XP_020934637.1 – heterogeneous nuclear ribonucleoproteins A2/B1 isoform X1 in Sus scrofa

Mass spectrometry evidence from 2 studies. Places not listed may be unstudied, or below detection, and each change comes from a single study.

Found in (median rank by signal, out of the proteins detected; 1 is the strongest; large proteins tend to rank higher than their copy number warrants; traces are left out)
muscle satellite cells | no. 130 of 2700 (1 study)
heart | no. 130 of 1700 (1 study)

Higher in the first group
skeletal muscle of domestic pigs; DMD exon 52 deletion vs wild type, younger than 1 week: 1.6-fold (n=4)
skeletal muscle of domestic pigs; DMD exon 52 deletion vs wild type, 4 months old: 1.5-fold (n=4)